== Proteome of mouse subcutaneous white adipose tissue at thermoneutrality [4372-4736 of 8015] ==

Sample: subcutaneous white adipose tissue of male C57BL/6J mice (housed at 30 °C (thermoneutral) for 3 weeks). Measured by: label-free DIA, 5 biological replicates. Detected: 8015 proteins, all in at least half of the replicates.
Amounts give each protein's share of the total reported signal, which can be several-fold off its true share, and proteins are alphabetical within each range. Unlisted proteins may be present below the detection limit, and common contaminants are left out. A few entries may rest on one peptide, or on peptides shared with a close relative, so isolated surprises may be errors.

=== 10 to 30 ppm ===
Gene name,Description
Abcb1a,ATP-dependent translocase ABCB1
Abcb1b/Abcb4/Abcb1a,ATP-dependent translocase ABCB1
Abcb7,"Iron-sulfur clusters transporter ABCB7, mitochondrial"
Abcc3,ATP-binding cassette sub-family C member 3
Acbd5,Acyl-CoA-binding domain-containing protein 5
Acsl3/Acsl4,Fatty acid CoA ligase Acsl3
Acsm5,"Acyl-coenzyme A synthetase ACSM5, mitochondrial"
Adarb1,Double-stranded RNA-specific editase 1
Adck1,AarF domain-containing protein kinase 1
Afg2b,ATPase family gene 2 protein homolog B
Ago3/Ago2/Ago1,Protein argonaute-3
Akap13,A-kinase anchor protein 13
Akap8,A-kinase anchor protein 8
Akr1c18,Aldo-keto reductase family 1 member C18
Aldh18a1,Delta-1-pyrroline-5-carboxylate synthase
Alg9,"Alpha-1,2-mannosyltransferase ALG9"
Amfr,E3 ubiquitin-protein ligase AMFR
Aox2,Aldehyde oxidase 2
Ap3m2/Ap3m1,AP-3 complex subunit mu-2
Apcs,Serum amyloid P-component
App,Amyloid-beta precursor protein
Araf,Serine/threonine-protein kinase A-Raf
Arfgef2,Brefeldin A-inhibited guanine nucleotide-exchange protein 2
Arhgap30,Rho GTPase-activating protein 30
Arih2,E3 ubiquitin-protein ligase ARIH2
Armc8,Armadillo repeat-containing protein 8
Aspdh,Aspartate dehydrogenase domain-containing protein
B3galt2,"Beta-1,3-galactosyltransferase 2"
B4galt5,"Beta-1,4-galactosyltransferase 5"
Bad,Bcl2-associated agonist of cell death
Baiap2,BAR/IMD domain-containing adapter protein 2
Bcap29,B-cell receptor-associated protein 29
Blk/Lyn,Tyrosine-protein kinase Blk
Bloc1s2,Biogenesis of lysosome-related organelles complex 1 subunit 2
Bnip3l,BCL2/adenovirus E1B 19 kDa protein-interacting protein 3-like
Borcs6,BLOC-1-related complex subunit 6
Brap,BRCA1-associated protein
Brd4,Bromodomain-containing protein 4
Bsdc1,BSD domain-containing protein 1
Btla,B- and T-lymphocyte attenuator
Camlg,Guided entry of tail-anchored proteins factor CAMLG
Card19,Caspase recruitment domain-containing protein 19
Carnmt1,Carnosine N-methyltransferase
Cask,Peripheral plasma membrane protein CASK
Cc2d1a,Coiled-coil and C2 domain-containing protein 1A
Ccdc124,Coiled-coil domain-containing protein 124
Ccm2,Cerebral cavernous malformations protein 2 homolog
Ccny,Cyclin-Y
Cd4,T-cell surface glycoprotein CD4
Cdc16,Cell division cycle protein 16 homolog
Cdc40,Pre-mRNA-processing factor 17
Cdh2,Cadherin-2
Cdkn1b,Cyclin-dependent kinase inhibitor 1B
Ces2a,Pyrethroid hydrolase Ces2a
Chchd1,Small ribosomal subunit protein mS37
Chid1,Chitinase domain-containing protein 1
Chkb,Choline/ethanolamine kinase
Chmp1b2,Charged multivesicular body protein 1B2
Ciapin1,Anamorsin
Clasp1/Clasp2,CLIP-associating protein 1
Clmn,Calmin
Cmc2,COX assembly mitochondrial protein 2 homolog
Cmtr1,Cap-specific mRNA (nucleoside-2'-O-)-methyltransferase 1
Cnnm2,Metal transporter CNNM2
Cnot3,CCR4-NOT transcription complex subunit 3
Cnst,Consortin
Commd9,COMM domain-containing protein 9
Coq4,"Ubiquinone biosynthesis protein COQ4 homolog, mitochondrial"
Cox20,"Cytochrome c oxidase assembly protein COX20, mitochondrial"
Csrp2,Cysteine and glycine-rich protein 2
Ctcf,Transcriptional repressor CTCF
Ctdp1,RNA polymerase II subunit A C-terminal domain phosphatase
Cyb5d2,Neuferricin
D3Ertd751e,UPF0462 protein C4orf33 homolog
Dcaf7,DDB1- and CUL4-associated factor 7
Dclk1,Serine/threonine-protein kinase DCLK1
Dera,Deoxyribose-phosphate aldolase
Derpc,Decreased expression in renal and prostate cancer protein
Dhcr7,7-dehydrocholesterol reductase
Dnajc10,DnaJ homolog subfamily C member 10
Dnajc2,DnaJ homolog subfamily C member 2
Dnttip1,Deoxynucleotidyltransferase terminal-interacting protein 1
Dok1,Docking protein 1
Dtnbp1,Dysbindin
Ebf2/Ebf1,Transcription factor COE2
Eif2b1,Translation initiation factor eIF2B subunit alpha
Elavl4,ELAV-like protein 4
Emb,Embigin
Eml3,Echinoderm microtubule-associated protein-like 3
Enpp5,Ectonucleotide pyrophosphatase/phosphodiesterase family member 5
Ep300/Crebbp,Histone acetyltransferase p300
Exoc1,Exocyst complex component 1
Exosc4,Exosome complex component RRP41
Exosc7,Exosome complex exonuclease RRP42
Fads1,Acyl-CoA (8-3)-desaturase
Fam98a/Fam98b,Protein FAM98A
Fbxo2,F-box only protein 2
Fbxo6,F-box only protein 6
Fhip2a,FHF complex subunit HOOK interacting protein 2A
Fhit,Bis(5'-adenosyl)-triphosphatase
Fkbp11,Peptidyl-prolyl cis-trans isomerase FKBP11
Fuca1,Tissue alpha-L-fucosidase
Fut11,GDP-fucose protein O-fucosyltransferase 4
Fxr2,RNA-binding protein FXR2
Gabarap,Gamma-aminobutyric acid receptor-associated protein
Gabarapl1,Gamma-aminobutyric acid receptor-associated protein-like 1
Get4,Golgi to ER traffic protein 4 homolog
Ggcx,Vitamin K-dependent gamma-carboxylase
Gid8,Glucose-induced degradation protein 8 homolog
Gigyf2,GRB10-interacting GYF protein 2
Gimap9,GTPase IMAP family member 9
Gm12250,Interferon-gamma-inducible GTPase 10
Golga3,Golgin subfamily A member 3
Golga7,Golgin subfamily A member 7
Gpm6a,Neuronal membrane glycoprotein M6-a
Grsf1,G-rich sequence factor 1
Grwd1,Glutamate-rich WD repeat-containing protein 1
H2-Q7,"H-2 class I histocompatibility antigen, Q7 alpha chain"
Hbb-b2,Hemoglobin subunit beta-2
Heatr3,HEAT repeat-containing protein 3
Hexim1,Protein HEXIM1
Hk3,Hexokinase-3
Hspa1a,Heat shock 70 kDa protein 1A
Hycc2,Hyccin 2
Hypk,Huntingtin-interacting protein K
Ids,Iduronate 2-sulfatase
Ighv3-6,Ig heavy chain V region 3-6
Impdh1,Inosine-5'-monophosphate dehydrogenase 1
Irgq,Immunity-related GTPase family Q protein
Irs1,Insulin receptor substrate 1
Jpt2,Jupiter microtubule associated homolog 2
Kcmf1,E3 ubiquitin-protein ligase KCMF1
Kif3b,Kinesin-like protein KIF3B
Kmt2a,Histone-lysine N-methyltransferase 2A
Kras/Hras,GTPase KRas
Krtcap2,Dolichyl-diphosphooligosaccharide--protein glycosyltransferase subunit KCP2
Lcn2,Neutrophil gelatinase-associated lipocalin
Lmbrd1,Lysosomal cobalamin transport escort protein LMBD1
Lmbrd2,G-protein coupled receptor-associated protein LMBRD2
Map1a,Microtubule-associated protein 1A
Map1lc3b,Microtubule-associated protein 1 light chain 3 beta
Map4k5,Mitogen-activated protein kinase kinase kinase kinase 5
Map6,Microtubule-associated protein 6
Mapk12,Mitogen-activated protein kinase 12
Marcksl1,MARCKS-related protein
Mark2,Serine/threonine-protein kinase MARK2
Marveld1,MARVEL domain-containing protein 1
Mbnl1,Muscleblind-like protein 1
Mcm2,DNA replication licensing factor MCM2
Mcrip1,Mapk-regulated corepressor-interacting protein 1
Mcu,"Calcium uniporter protein, mitochondrial"
Mecom,Histone-lysine N-methyltransferase MECOM
Mfsd10,Major facilitator superfamily domain-containing protein 10
Mgat1,"Alpha-1,3-mannosyl-glycoprotein 2-beta-N-acetylglucosaminyltransferase"
Mks1,Tectonic-like complex member MKS1
Mlst8,Target of rapamycin complex subunit LST8
Mns1,Meiosis-specific nuclear structural protein 1
Morf4l1,Mortality factor 4-like protein 1
Mov10,Putative helicase MOV-10
Mpp2,MAGUK p55 subfamily member 2
Mpp7,MAGUK p55 subfamily member 7
Mprip,Myosin phosphatase Rho-interacting protein
Mre11,Double-strand break repair protein MRE11
Mrpl22,Large ribosomal subunit protein uL22m
Mrpl23,Large ribosomal subunit protein uL23m
Mrpl3,Large ribosomal subunit protein uL3m
Mrpl41,Large ribosomal subunit protein mL41
Mrpl43,Large ribosomal subunit protein mL43
Mrpl44,Large ribosomal subunit protein mL44
Mrpl53,Large ribosomal subunit protein mL53
Mrps10,Small ribosomal subunit protein uS10m
Mrto4,mRNA turnover protein 4 homolog
mt-Nd2,NADH-ubiquinone oxidoreductase chain 2
Mtfr1l,Mitochondrial fission regulator 1-like
Mtss1,Protein MTSS 1
Mxra8,Matrix remodeling-associated protein 8
Naa25,"N-alpha-acetyltransferase 25, NatB auxiliary subunit"
Naa30,N-alpha-acetyltransferase 30
Naa35,"N-alpha-acetyltransferase 35, NatC auxiliary subunit"
Nadk,NAD kinase
Napepld,N-acyl-phosphatidylethanolamine-hydrolyzing phospholipase D
Ncbp1,Nuclear cap-binding protein subunit 1
Nckap1l,Nck-associated protein 1-like
Nelfcd,Negative elongation factor D
Nfkb2,Nuclear factor NF-kappa-B p100 subunit
Nhlrc3,NHL repeat-containing protein 3
Nhsl2,NHS-like protein 2
Nme3,Nucleoside diphosphate kinase 3
Notch2,Neurogenic locus notch homolog protein 2
Nrm,Nurim
Ntrk2,BDNF/NT-3 growth factors receptor
Nubp2,Cytosolic Fe-S cluster assembly factor NUBP2
Nudt16l1,Tudor-interacting repair regulator protein
Numb,Protein numb homolog
Nup35,Nucleoporin NUP35
Nup37,Nucleoporin Nup37
Nup50,Nuclear pore complex protein Nup50
Nxf1,Nuclear RNA export factor 1
Odr4,Protein odr-4 homolog
Ogfod3,2-oxoglutarate and iron-dependent oxygenase domain-containing protein 3
Os9,Protein OS-9
Otud6b,Deubiquitinase OTUD6B
P01806,Ig heavy chain V region 441
P04940,Ig kappa chain V-VI region NQ2-17.4.1
P2rx7,P2X purinoceptor 7
Parp10,Protein mono-ADP-ribosyltransferase PARP10
Parp14,Protein mono-ADP-ribosyltransferase PARP14
Parp4,Protein mono-ADP-ribosyltransferase PARP4
Pbxip1,Pre-B-cell leukemia transcription factor-interacting protein 1
Pcp4,Calmodulin regulator protein PCP4
Pdp1,"[Pyruvate dehydrogenase [acetyl-transferring]]-phosphatase 1, mitochondrial"
Pds5a,Sister chromatid cohesion protein PDS5 homolog A
Pgs1,"CDP-diacylglycerol--glycerol-3-phosphate 3-phosphatidyltransferase, mitochondrial"
Pip4k2c,Phosphatidylinositol 5-phosphate 4-kinase type-2 gamma
Pla2g12a,Group XIIA secretory phospholipase A2
Pla2g4a,Cytosolic phospholipase A2
Plch1,"1-phosphatidylinositol 4,5-bisphosphate phosphodiesterase eta-1"
Plekha2,Pleckstrin homology domain-containing family A member 2
Pmp2,Myelin P2 protein
Pof1b,Protein POF1B
Polr1c,DNA-directed RNA polymerases I and III subunit RPAC1
Ppie,Peptidyl-prolyl cis-trans isomerase E
Ppil3,Peptidyl-prolyl cis-trans isomerase-like 3
Ppp1r14a,Protein phosphatase 1 regulatory subunit 14A
Ppp4r1,Serine/threonine-protein phosphatase 4 regulatory subunit 1
Prkab1,5'-AMP-activated protein kinase subunit beta-1
Prkx,cAMP-dependent protein kinase catalytic subunit PRKX
Psme3ip1,PSME3-interacting protein
Psme4,Proteasome activator complex subunit 4
Psmg4,Proteasome assembly chaperone 4
Ptk2,Focal adhesion kinase 1
Ptprj,Receptor-type tyrosine-protein phosphatase eta
Pwp2,Periodic tryptophan protein 2 homolog
Q8C3W1,Uncharacterized protein C1orf198 homolog
Rab31,Ras-related protein Rab-31
Rabepk,Rab9 effector protein with kelch motifs
Rbks,Ribokinase
Rbm10,RNA-binding protein 10
Rbm5,RNA-binding protein 5
Relch,RAB11-binding protein RELCH
Rflnb,Refilin-B
Rin3,Ras and Rab interactor 3
Riox2,Ribosomal oxygenase 2
Rnf126,E3 ubiquitin-protein ligase RNF126
Rpa1,Replication protein A 70 kDa DNA-binding subunit
Rwdd4,RWD domain-containing protein 4
Saraf,Store-operated calcium entry-associated regulatory factor
Satb1,DNA-binding protein SATB1
Scyl2,SCY1-like protein 2
Selenon,Selenoprotein N
Sesn1,Sestrin-1
Sfr1,Swi5-dependent recombination DNA repair protein 1 homolog
Sfxn2,Sideroflexin-2
Sgca,Alpha-sarcoglycan
Sh3bgr,SH3 domain-binding glutamic acid-rich protein
Shc1,SHC-transforming protein 1
Sidt2,SID1 transmembrane family member 2
Sik2,Serine/threonine-protein kinase SIK2
Slc12a4,Solute carrier family 12 member 4
Slc25a23,Mitochondrial adenyl nucleotide antiporter SLC25A23
Slc25a46,Mitochondrial outer membrane protein SLC25A46
Slc27a4,Long-chain fatty acid transport protein 4
Smarca1/Smarca5,SWI/SNF-related matrix-associated actin-dependent regulator of chromatin subfamily A member 1
Smarcd1/Smarcd2,SWI/SNF-related matrix-associated actin-dependent regulator of chromatin subfamily D member 1
Smim8,Small integral membrane protein 8
Smyd5,Protein-lysine N-trimethyltransferase SMYD5
Snx8,Sorting nexin-8
Spn,Leukosialin
Stag1,Cohesin subunit SA-1
Stag2/Stag1,Cohesin subunit SA-2
Stambp,STAM-binding protein
Stau1,Double-stranded RNA-binding protein Staufen homolog 1
Stx17,Syntaxin-17
Sypl2,Synaptophysin-like protein 2
Taok1/Taok3,Serine/threonine-protein kinase TAO1
Tax1bp1,Tax1-binding protein 1 homolog
Tbc1d22a,TBC1 domain family member 22A
Tbce,Tubulin-specific chaperone E
Tbl1x,F-box-like/WD repeat-containing protein TBL1X
Thbs3,Thrombospondin-3
Thoc1,THO complex subunit 1
Tle3,Transducin-like enhancer protein 3
Tmem104,Transmembrane protein 104
Tmem222,Transmembrane protein 222
Tnpo2,Transportin-2
Tpmt,Thiopurine S-methyltransferase
Tprg1l,Tumor protein p63-regulated gene 1-like protein
Tprkb,EKC/KEOPS complex subunit Tprkb
Trp53i11,Tumor protein p53-inducible protein 11
Tsc2,Tuberin
Tsc22d4,TSC22 domain family protein 4
Tspan14,Tetraspanin-14
Ttbk2,Tau-tubulin kinase 2
Ttc4,Tetratricopeptide repeat protein 4
Txndc15,Thioredoxin domain-containing protein 15
Uaca,Uveal autoantigen with coiled-coil domains and ankyrin repeats
Ucp3,Putative mitochondrial transporter UCP3
Unc45a,Protein unc-45 homolog A
Usp19,Ubiquitin carboxyl-terminal hydrolase 19
Vamp7,Vesicle-associated membrane protein 7
Vasn,Vasorin
Wdr81,WD repeat-containing protein 81
Yipf4,Protein YIPF4
Ythdf1/Ythdf3/Ythdf2,YTH domain-containing family protein 1
Ythdf3,YTH domain-containing family protein 3
Zbtb41,Zinc finger and BTB domain-containing protein 41
Zc3hc1,Zinc finger C3HC-type protein 1

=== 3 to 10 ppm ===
Symbol,Protein name
Ank3/Ank2,Ankyrin-3
Ankrd13a,Ankyrin repeat domain-containing protein 13A
Arhgap31,Rho GTPase-activating protein 31
Axl,Tyrosine-protein kinase receptor UFO
Bcl2l2,Bcl-2-like protein 2
Ccdc9,Coiled-coil domain-containing protein 9
Chrac1,Chromatin accessibility complex protein 1
Clec11a,C-type lectin domain family 11 member A
Cnot2,CCR4-NOT transcription complex subunit 2
Crbn,Protein cereblon
Csnk1d,Casein kinase I isoform delta
Dctn5,Dynactin subunit 5
Dna2/Upf1,DNA replication ATP-dependent helicase/nuclease DNA2
Dpp8,Dipeptidyl peptidase 8
Exo1,Exonuclease 1
Exosc1,Exosome complex component CSL4
Fndc3a,Fibronectin type-III domain-containing protein 3A
Gca,Grancalcin
Ift22,Intraflagellar transport protein 22 homolog
Ift25,Intraflagellar transport protein 25 homolog
Lacc1,Purine nucleoside phosphorylase LACC1
Lage3,EKC/KEOPS complex subunit Lage3
Lbh,Protein LBH
Lrch4,Leucine-rich repeat and calponin homology domain-containing protein 4
Ly6c2,Lymphocyte antigen 6C2
Mad1l1,Mitotic spindle assembly checkpoint protein MAD1
Mad2l1,Mitotic spindle assembly checkpoint protein MAD2A
Mat1a,S-adenosylmethionine synthase isoform type-1
Mkrn2,E3 ubiquitin-protein ligase makorin-2
Mrpl28,Large ribosomal subunit protein bL28m
Mrps18b,Small ribosomal subunit protein mS40
Mrps6,Small ribosomal subunit protein bS6m
Mtmr2,"Phosphatidylinositol-3,5-bisphosphate 3-phosphatase MTMR2"
Mtmr3,"Phosphatidylinositol-3,5-bisphosphate 3-phosphatase MTMR3"
Ndufaf4,NADH dehydrogenase [ubiquinone] 1 alpha subcomplex assembly factor 4
Oxnad1,Oxidoreductase NAD-binding domain-containing protein 1
Rab33b,Ras-related protein Rab-33B
Ranbp9,Ran-binding protein 9
Rbck1,RanBP-type and C3HC4-type zinc finger-containing protein 1
Rbm4,RNA-binding protein 4
Rgs19,Regulator of G-protein signaling 19
Safb2,Scaffold attachment factor B2
Sf3b5,Splicing factor 3B subunit 5
Slain2,SLAIN motif-containing protein 2
Slc12a2,Solute carrier family 12 member 2
Slc66a3,Solute carrier family 66 member 3
Srp14,Signal recognition particle 14 kDa protein
Sympk,Symplekin
Synj1,Synaptojanin-1
Syvn1,E3 ubiquitin-protein ligase synoviolin
Tdrkh,Tudor and KH domain-containing protein
Timm29,Mitochondrial import inner membrane translocase subunit Tim29
Tmtc3,Protein O-mannosyl-transferase TMTC3
Ubap1,Ubiquitin-associated protein 1
Vav1,Proto-oncogene vav
Virma,Protein virilizer homolog
Wars2,"Tryptophan--tRNA ligase, mitochondrial"
Wdr45b,WD repeat domain phosphoinositide-interacting protein 3